**Uncharacterized transporter YNL095C (YNL095C), Saccharomyces cerevisiae**

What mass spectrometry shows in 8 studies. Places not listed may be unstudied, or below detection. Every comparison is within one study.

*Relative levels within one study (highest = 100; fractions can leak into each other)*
* fractions of cultured cells: ER membranes, Rtn1 immunoisolation 100, carbonate-washed membranes 33, crude membranes 14, whole 7

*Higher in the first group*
* 2 h recovery vs YPE growth, wild type [Saccharomyces cerevisiae cells]: 2.3x (n=3)
* 8 mM DTT (2 h) vs untreated [whole-cell homogenate of Saccharomyces cerevisiae (strain SSY122) cells grown in SCD medium]: quantified only in DTT (n=3)

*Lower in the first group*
* Zeocin vs untreated, in wild-type cells [chromatin fraction of alpha-factor G1-arrested Saccharomyces cerevisiae cells]: 1.9x (n=3)

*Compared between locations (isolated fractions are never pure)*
* Elo3-isolated ER membranes vs whole cell lysate [Saccharomyces cerevisiae cells expressing Elo3 bait grown in SCD complete medium]: 4.9x higher (n=3)
* Rtn1-isolated ER membranes vs whole cell lysate [Saccharomyces cerevisiae cells expressing Rtn1 bait grown in SCD complete medium]: 5.1x higher (n=3)

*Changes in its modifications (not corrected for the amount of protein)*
* S355 phosphorylation (P53932): starvation vs exponential growth [Saccharomyces cerevisiae BY4741 cells]: quantified only in Exponential (n=2)
* S363 phosphorylation (P53932): nitrogen starvation vs exponential growth, wild type [Saccharomyces cerevisiae wild-type cells grown in synthetic dextrose complete medium]: 2.9x higher (n=6)
* S374 phosphorylation (P53932): starvation vs exponential growth [Saccharomyces cerevisiae BY4741 cells]: 10x lower (n=2)
* T330 phosphorylation (P53932): rapamycin for 1 h vs untreated, in npr1 deletion cells [Saccharomyces cerevisiae cells grown in synthetic dextrose complete medium]: 1.8x higher (n=3)
* T418 phosphorylation (P53932): 8 days of starvation vs exponential growth, both untreated [Saccharomyces cerevisiae cells grown in SD medium]: 4.7x lower (n=3)